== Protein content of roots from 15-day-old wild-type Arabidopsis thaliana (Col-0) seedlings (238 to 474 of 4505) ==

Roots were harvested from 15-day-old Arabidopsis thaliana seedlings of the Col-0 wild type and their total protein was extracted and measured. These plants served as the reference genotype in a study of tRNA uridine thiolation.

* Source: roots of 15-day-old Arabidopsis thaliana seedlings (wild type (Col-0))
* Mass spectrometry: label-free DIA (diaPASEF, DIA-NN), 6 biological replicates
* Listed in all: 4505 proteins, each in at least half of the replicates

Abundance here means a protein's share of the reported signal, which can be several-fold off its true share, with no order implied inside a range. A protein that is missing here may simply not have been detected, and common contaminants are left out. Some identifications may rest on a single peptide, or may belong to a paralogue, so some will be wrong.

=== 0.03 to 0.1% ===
gene	protein
ACBP6	Acyl-CoA-binding domain-containing protein 6
ACP2	Acyl carrier protein 2, chloroplastic
ACR12	ACT domain-containing protein ACR12
ACT1/ACT3	Actin-1
AGP31	Non-classical arabinogalactan protein 31
AHA3	ATPase 3, plasma membrane-type
AIG2B	Protein AIG2 B
ALDH2C4	Aldehyde dehydrogenase family 2 member C4
ANN2	Annexin D2
ANN4	Annexin D4
APA1	Aspartic proteinase A1
APT1	Adenine phosphoribosyltransferase 1, chloroplastic
ARF9	Auxin response factor 9
At1g08880/At1g54690	Probable histone H2AXa
At1g53430	Probable LRR receptor-like serine/threonine-protein kinase At1g53430
At1g57720	Probable elongation factor 1-gamma 2
At1g60070	AP-1 complex subunit gamma-2
At1g70730	Probable phosphoglucomutase, cytoplasmic 2
At2g20420	Succinate--CoA ligase [ADP-forming] subunit beta, mitochondrial
At2g44790	Uclacyanin-2
At3g12390	Nascent polypeptide-associated complex subunit alpha-like protein 1
At3g13860	Chaperonin CPN60-like 2, mitochondrial
At3g13930	Dihydrolipoyllysine-residue acetyltransferase component 2 of pyruvate dehydrogenase complex, mitochondrial
At3g16530	Lectin-like protein At3g16530
At3g58610	Ketol-acid reductoisomerase, chloroplastic
At4g15620	CASP-like protein 1E2
At4g26390	Probable pyruvate kinase, cytosolic isozyme
At5g08300	Succinate--CoA ligase [ADP-forming] subunit alpha-1, mitochondrial
At5g13450	ATP synthase subunit O, mitochondrial
At5g39570	Uncharacterized protein At5g39570
At5g47030	ATP synthase subunit delta', mitochondrial
At5g51830	Probable fructokinase-7
At5g52840	Probable NADH dehydrogenase [ubiquinone] 1 alpha subcomplex subunit 5, mitochondrial
ATP4	ATP synthase protein MI25
ATPC	ATP synthase subunit gamma, mitochondrial
AXS2	UDP-D-apiose/UDP-D-xylose synthase 2
BAD1	Ankyrin repeat-containing protein BDA1
BIP1	Heat shock 70 kDa protein BIP1
BTF3	Basic transcription factor 3
CAD4	Cinnamyl alcohol dehydrogenase 4
CAT2	Catalase-2
CAT3	Catalase-3
CBSX3	CBS domain-containing protein CBSX3, mitochondrial
CCOAOMT1	Caffeoyl-CoA O-methyltransferase 1
CCT6A	T-complex protein 1 subunit zeta 1
CCT8	T-complex protein 1 subunit theta
CDC48A	Cell division control protein 48 homolog A
CHC1	Clathrin heavy chain 1
CID3	Polyadenylate-binding protein-interacting protein 3
CLASP	CLIP-associated protein
CNX1	Calnexin homolog 1
COX2	Cytochrome c oxidase subunit 2
COX6B-1	Cytochrome c oxidase subunit 6b-1
CPN10	10 kDa chaperonin, mitochondrial
CPN20	20 kDa chaperonin, chloroplastic
CPN60	Chaperonin CPN60, mitochondrial
CPN60B3	Chaperonin 60 subunit beta 3, chloroplastic
CSY4	Citrate synthase 4, mitochondrial
CYC1-1	Cytochrome c1 1, heme protein, mitochondrial
CYP38	Peptidyl-prolyl cis-trans isomerase CYP38, chloroplastic
CYP73A5	Trans-cinnamate 4-monooxygenase
CYTB5-E	Cytochrome b5 isoform E
CYTC-1	Cytochrome c-1
DGR2	Protein DUF642 L-GALACTONO-1,4-LACTONE-RESPONSIVE GENE 2
DIM	Delta(24)-sterol reductase
DOX1	Alpha-dioxygenase 1
DTC	Mitochondrial dicarboxylate/tricarboxylate transporter DTC
EBP1	ERBB-3 BINDING PROTEIN 1
EDA2	Probable serine protease EDA2
EIF4A1	Eukaryotic initiation factor 4A-1
EMB1467	NADH dehydrogenase [ubiquinone] iron-sulfur protein 1, mitochondrial
ENO1	Enolase 1, chloroplastic
FIB2	rRNA 2'-O-methyltransferase fibrillarin 2
FPGS1	Folylpolyglutamate synthase
FQR1	NAD(P)H dehydrogenase (quinone) FQR1
FTSHI3	Probable inactive ATP-dependent zinc metalloprotease FTSHI 3, chloroplastic
GAD2	Glutamate decarboxylase 2
GAD4	Glutamate decarboxylase 4
GAMMACA2	Gamma carbonic anhydrase 2, mitochondrial
GDI2	Guanosine nucleotide diphosphate dissociation inhibitor 2
GLN2	Glutamine synthetase, chloroplastic/mitochondrial
GRF2	14-3-3-like protein GF14 omega
GRF5	14-3-3-like protein GF14 upsilon
GRF6	14-3-3-like protein G-BOX factor 14 lambda
GRF8	14-3-3-like protein G-BOX factor 14 kappa
GSTU24	Glutathione S-transferase U24
HAC1	Protein HIGH ARSENIC CONTENT 1, mitochondrial
HIRD11	Dehydrin HIRD11
HSP70-9	Heat shock 70 kDa protein 9, mitochondrial
HSP90-7	Endoplasmin homolog
IDH1	Isocitrate dehydrogenase [NAD] regulatory subunit 1, mitochondrial
IPP2	Isopentenyl-diphosphate Delta-isomerase II, chloroplastic
KIN14B	Kinesin-like protein KIN-14B
KIN14M	Kinesin-like protein KIN-14M
KTI5	Kunitz trypsin inhibitor 5
LAP1	Leucine aminopeptidase 1
LPD2	Dihydrolipoyl dehydrogenase 2, mitochondrial
MDAR1	Monodehydroascorbate reductase 1, peroxisomal
MDAR2	Monodehydroascorbate reductase 2
MDAR5	Monodehydroascorbate reductase, chloroplastic/mitochondrial
ML3	MD-2-related lipid-recognition protein 3
MLP28	MLP-like protein 28
MLP43	MLP-like protein 43
MOD1	Enoyl-[acyl-carrier-protein] reductase [NADH], chloroplastic
MP3	Probable steroid-binding protein 3
MPPalpha1	Probable mitochondrial-processing peptidase subunit alpha-1, mitochondrial
MPPbeta	Probable mitochondrial-processing peptidase subunit beta, mitochondrial
MSD1	Superoxide dismutase [Mn] 1, mitochondrial
MTACP2	Acyl carrier protein 2, mitochondrial
MTHFR2	Methylenetetrahydrofolate reductase (NADH) 2
NIR1	Ferredoxin--nitrite reductase, chloroplastic
NRS/ER	Bifunctional dTDP-4-dehydrorhamnose 3,5-epimerase/dTDP-4-dehydrorhamnose reductase
NTR2	Thioredoxin reductase 2
OASC	Cysteine synthase, mitochondrial
OMT1	Flavone 3'-O-methyltransferase 1
OPR1	12-oxophytodienoate reductase 1
P23-1	Co-chaperone protein p23-1
P80828	54 kDa cell wall protein
PAD1	Proteasome subunit alpha type-7-A
PAL1	Phenylalanine ammonia-lyase 1
PATL2	Patellin-2
PDIL2-1	Protein disulfide-isomerase like 2-1
PER27	Peroxidase 27
PER3	Peroxidase 3
PER45	Peroxidase 45
PER57	Peroxidase 57
PGD3	6-phosphogluconate dehydrogenase, decarboxylating 3, chloroplastic
PHB3	Prohibitin-3, mitochondrial
PHS1	Protein POOR HOMOLOGOUS SYNAPSIS 1
PIP1-2	Aquaporin PIP1-2
PIP1-5	Probable aquaporin PIP1-5
PIP2-2	Aquaporin PIP2-2
PIP2-4	Probable aquaporin PIP2-4
PIP2-6	Probable aquaporin PIP2-6
PIP2-7	Aquaporin PIP2-7
PLDALPHA1	Phospholipase D alpha 1
PLDALPHA2	Phospholipase D alpha 2
PLP1	Patatin-like protein 1
PME18	Pectinesterase/pectinesterase inhibitor 18
PME2	Pectinesterase 2
PME3	Pectinesterase/pectinesterase inhibitor 3
POP2	Gamma-aminobutyrate transaminase POP2, mitochondrial
PPC1	Phosphoenolpyruvate carboxylase 1
PPC2	Phosphoenolpyruvate carboxylase 2
PRF1	Profilin-1
PRF2	Profilin-2
PRS4	Ribose-phosphate pyrophosphokinase 4
PRXIIB	Peroxiredoxin-2B
PRXIID	Peroxiredoxin-2D
PRXIIE	Peroxiredoxin-2E, chloroplastic
PSAT1	Phosphoserine aminotransferase 1, chloroplastic
QCR7-1	Cytochrome b-c1 complex subunit 7-1, mitochondrial
RABA1E	Ras-related protein RABA1e
RABA2A	Ras-related protein RABA2a
RABD2B	Ras-related protein RABD2b
RABE1A	Ras-related protein RABE1a
RABG3E	Ras-related protein RABG3e
RABH1B	Ras-related protein RABH1b
RACK1A	Small ribosomal subunit protein RACK1z
RBG2	Glycine-rich RNA-binding protein 2, mitochondrial
RD19A	Cysteine protease RD19A
RD21B	Probable cysteine protease RD21B
RFNR2	Ferredoxin--NADP reductase, root isozyme 2, chloroplastic
RGGB	RGG repeats nuclear RNA binding protein B
RGP5	Probable UDP-arabinopyranose mutase 5
RH15/RH56	DEAD-box ATP-dependent RNA helicase 15
RHM1	Trifunctional UDP-glucose 4,6-dehydratase/UDP-4-keto-6-deoxy-D-glucose 3,5-epimerase/UDP-4-keto-L-rhamnose-reductase RHM1
RHM2	Trifunctional UDP-glucose 4,6-dehydratase/UDP-4-keto-6-deoxy-D-glucose 3,5-epimerase/UDP-4-keto-L-rhamnose-reductase RHM2
RPA1D	Replication protein A 70 kDa DNA-binding subunit D
RPL10A	Large ribosomal subunit protein uL16z
RPL10AA	Large ribosomal subunit protein uL1z
RPL12A/RPL12C	Large ribosomal subunit protein bL12cz
RPL13AA	Large ribosomal subunit protein uL13z
RPL19A	Large ribosomal subunit protein eL19x
RPL19B	Large ribosomal subunit protein eL19z
RPL24B	Large ribosomal subunit protein eL24y
RPL31C	Large ribosomal subunit protein eL31x
RPL35AB	Large ribosomal subunit protein eL33z
RPL35D	Large ribosomal subunit protein uL29w
RPL36A	Large ribosomal subunit protein eL36z
RPL36B	Large ribosomal subunit protein eL36y
RPL38A	Large ribosomal subunit protein eL38z/eL38y
RPL4D	Large ribosomal subunit protein uL4y
RPL7AB	Large ribosomal subunit protein eL8y
RPL7C	Large ribosomal subunit protein uL30x
RPP0B	Large ribosomal subunit protein uL10y
RPP2B	Large ribosomal subunit protein P2y
RPS10B	Small ribosomal subunit protein eS10y
RPS13B	Small ribosomal subunit protein uS15y
RPS15A	Small ribosomal subunit protein uS19u
RPS19A	Small ribosomal subunit protein eS19z
RPS24B	Small ribosomal subunit protein eS24y
RPS27D	Small ribosomal subunit protein eS27w
RPS28C	Small ribosomal subunit protein eS28x
RPS2A/RPS2B	Small ribosomal subunit protein uS5z
RPS30A	Small ribosomal subunit protein eS30z/eS30y/eS30x
RPS3A	Small ribosomal subunit protein uS3z
RPS3AA	Small ribosomal subunit protein eS1z
RPS3B	Small ribosomal subunit protein uS3y
RPS4B/RPS4A	Small ribosomal subunit protein eS4y
RPS6A	Small ribosomal subunit protein eS6z
RPS7A	Small ribosomal subunit protein eS7z
RPS7C	Small ribosomal subunit protein eS7x
RPSaB	Small ribosomal subunit protein uS2y
SAHH2	Adenosylhomocysteinase 2
SAM2	S-adenosylmethionine synthase 2
SDH1-1	Succinate dehydrogenase [ubiquinone] flavoprotein subunit 1, mitochondrial
SDR4	Short-chain dehydrogenase reductase 4
SIR	Assimilatory sulfite reductase (ferredoxin), chloroplastic
SKP1A	SKP1-like protein 1A
SMT3	24-methylenesterol C-methyltransferase 3
SPDSYN1	Spermidine synthase 1
SWEETIE	Protein SWEETIE
SYP122	Syntaxin-122
TIF4A-2	Eukaryotic initiation factor 4A-2
TIM	Triosephosphate isomerase, chloroplastic
TRX3	Thioredoxin H3
TRX5	Thioredoxin H5
TSN2	Ribonuclease TUDOR 2
TUBA1	Tubulin alpha-1 chain
TUBA5/TUBA3	Tubulin alpha-5 chain
TUBB2/TUBB3	Tubulin beta-2 chain
TUBB4	Tubulin beta-4 chain
TUBB7	Tubulin beta-7 chain
TYW1	S-adenosyl-L-methionine-dependent tRNA 4-demethylwyosine synthase
UBC8/UBC9/UBC10/…	Ubiquitin-conjugating enzyme E2 8
UGD2	UDP-glucose 6-dehydrogenase 2
UGP1	UTP--glucose-1-phosphate uridylyltransferase 1
UGP2	UTP--glucose-1-phosphate uridylyltransferase 2
UXS1	UDP-glucuronic acid decarboxylase 1
UXS3	UDP-glucuronic acid decarboxylase 3
VDAC2	Mitochondrial outer membrane protein porin 2
VHA-C	V-type proton ATPase subunit C
VHA-G1	V-type proton ATPase subunit G1
WLIM2B	LIM domain-containing protein WLIM2b
XI-J	Myosin-16
YMF19	ATP synthase protein YMF19